EOG090X0HBC, EOG090X0HBC, Daphnia magna

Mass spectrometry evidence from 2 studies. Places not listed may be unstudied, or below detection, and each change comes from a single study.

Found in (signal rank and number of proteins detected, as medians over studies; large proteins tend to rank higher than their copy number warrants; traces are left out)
• gut: rank 770 of 5000 (1 study)
• whole body: rank 880 of 4400 (1 study)
• whole organism: rank 1100 of 2300 (1 study)